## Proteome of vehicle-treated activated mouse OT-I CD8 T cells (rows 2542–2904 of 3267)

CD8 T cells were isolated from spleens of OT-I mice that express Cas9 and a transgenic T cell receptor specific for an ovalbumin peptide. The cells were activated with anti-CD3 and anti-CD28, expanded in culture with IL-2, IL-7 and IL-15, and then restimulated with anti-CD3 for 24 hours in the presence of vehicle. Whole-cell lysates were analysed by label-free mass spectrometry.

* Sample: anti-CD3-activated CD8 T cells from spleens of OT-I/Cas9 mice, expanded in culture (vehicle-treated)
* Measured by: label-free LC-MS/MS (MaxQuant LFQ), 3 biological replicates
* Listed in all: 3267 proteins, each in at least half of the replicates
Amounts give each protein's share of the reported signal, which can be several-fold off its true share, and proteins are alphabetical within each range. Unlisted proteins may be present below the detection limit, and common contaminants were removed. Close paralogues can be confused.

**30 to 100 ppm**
* Ablim1
* Acbd3
* Acsf2
* Add3
* Adprs
* Aga
* Ak6
* Akna
* Arfgef1
* Aspscr1
* Atad2
* Atp2a3
* Aup1
* Bag1
* Brd2
* Camk2d
* Cblb
* Ccnd3
* Cdkn2aipnl
* Cep170
* Cert1
* Chmp5
* Chp1
* Clasp1
* Cmss1
* Cnot2
* Commd3
* Commd6
* Ctdspl2
* Ctu2
* Custos
* Dctn3
* Dcun1d5
* Ddx31
* Dhps
* Dhx36
* Dnaja3
* Dock11
* Echdc1
* Egln1
* Eif2ak2
* Elp2
* Emc7
* Endog
* Erbin
* Esyt2
* Ethe1
* Fam3c
* Fkbp15
* Gdi1
* Gid8
* Gmip
* Gmppa
* Golga3
* Gopc
* Gpn1
* Grk6
* Guk1
* Hgh1
* Hip1r
* Htra2
* Igf2bp3
* Il2rg
* Ints12
* Ints3
* Irf2bp1
* Irf2bpl
* Irs2
* Isca2
* Lemd3
* Lin7c
* Lnpk
* Lsm6
* Ltv1
* Man2b1
* Mdc1
* Med20
* Memo1
* Mlf2
* Mov10
* Mrpl1
* Mrpl2
* Mrpl41
* Mrps24
* Myd88
* Myo18a
* Nab2
* Ociad1
* Pals2
* Paox
* Papola
* Pbrm1
* Pcid2
* Pdcd2
* Pde12
* Pdxdc1
* Pik3cd
* Plcg2
* Pnkp
* Pole4
* Ppa2
* Ppil4
* Psd4
* Ptpn11
* Pxn
* Qrich1
* Qtrt1
* Racgap1
* Rex1bd
* Rif1
* Sap130
* Scaf8
* Scyl2
* Senp1
* Setd3
* Sgpl1
* Sirt2
* Skap1
* Slc1a5
* Smc5
* Smc6
* Smn1
* Snf8
* Sptlc1
* Srp19
* Stx7
* Sun1
* Tbcd
* Tmem43
* Tmf1
* Trex1
* Tut1
* Uimc1
* Usp24
* Usp47
* Vma12
* Vps37b
* Zbp1
* Zmiz2
* Zw10

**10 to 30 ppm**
* Aak1
* Abraxas2
* Acp5
* Acp6
* Actr10
* Aebp2
* Akr1c13
* Aldh3a2
* Amdhd2
* Ankzf1
* Ap1g2
* Apobr
* Arhgap18
* Arhgef6
* Asrgl1
* Atf3
* Auh
* Bicd2
* Bnip1
* Cab39
* Ccdc137
* Ccdc25
* Ccnh
* Ccz1
* Cd3g
* Cdc26
* Cdk12
* Cdkn2aip
* Cds2
* Cdyl
* Chaf1b
* Chd8
* Clybl
* Cnot3
* Cntrl
* Coa7
* Cops6
* Coq9
* Cpt2
* Crmp1
* Cstf2t
* Ctc1
* Dap3
* Dcaf7
* Dcaf8
* Dhodh
* Dido1
* Dis3l2
* Dlg1
* Dlgap4
* Dmap1
* Dnajc5
* Dtymk
* Dus2
* Dusp3
* Dync1li2
* Efl1
* Eif4e3
* Elf1
* Elp3
* Endod1
* Entpd1
* Ep400
* Epb41
* Eps15
* Ermp1
* Etv6
* Eurl
* Fads2
* Fam114a2
* Fcho1
* Fgfr1op2
* Flot1
* Fnbp4
* Get3
* Gfer
* Gnl1
* Golga5
* Golga7/GOLGA7B
* Gpatch4
* Gpd1l
* Gpkow
* Grap
* Gtf2e2
* Gtse1
* Gusb
* Gyg1
* Gys1
* Helz2
* Hgs
* Hibch
* Hip1
* Hmg20a
* Hmgcl
* Htt
* Ikbkb
* Ikbkg
* Ints4
* Iscu
* Isg20
* Isoc1
* Itsn2
* Kbtbd11
* Kdm3b
* Kif2c
* Klc1
* Knop1
* Lad1
* Las1l
* Lrch4
* Ly9
* Malt1
* Map4k1
* Map4k4
* Mapk14
* Mapk3
* Mcl1
* Mettl1
* Mettl26
* Mlh1
* Mlkl
* Mnat1
* Morf4l1
* Morf4l2
* Mrpl37
* Mrpl39
* Mrpl47
* Mrps11
* Mrps2
* Mrps21
* Mrps28
* Mrrf
* Myo5a
* Napg
* Ncstn
* Nedd1
* Nelfb
* Nenf
* Nipsnap1
* Nktr
* Nsd3
* Nsrp1
* Nsun5
* Nt5c2
* Nup188
* Nusap1
* Orc4
* Pacs1
* Patl1
* Pccb
* Pdk3
* Pdlim5
* Pdxp
* Pex19
* Pola1
* Pola2
* Ppm1a
* Ppwd1
* Prim2
* Prmt3
* Ptcd3
* Ptrh2
* Qki
* Ranbp9
* Reep4
* Rftn1
* Riok1
* Riox1
* Rnaseh2b
* Sec24a
* Selenok
* Sema7a
* Senp3
* Skic8
* Slu7
* Snrnp27
* Stk38
* Strn4
* Sugp1
* Svil
* Taf9
* Tbc1d1
* Tbc1d10b
* Tbc1d10c
* Tent4b
* Tfip11
* Tgfb1
* Thoc5
* Tkfc
* Tm9sf2
* Tox4
* Tp53bp1
* Tpp1
* Traf3ip3
* Trmt10c
* Trmt5
* Ttc5
* Ubash3a
* Ube2r2
* Ufd1
* Urb1
* Uri1
* Usp16
* Usp19
* Utp25
* Vps26a
* Vps33b
* Vps36
* Washc2
* Wdr26
* Wdr70
* Wiz
* Xpo7
* Xrcc1
* Xrn1
* Yy1
* Zc3hc1
* Zcchc10
* Zfand5
* Znf22
* Znf280c
* Znf598
* Znf638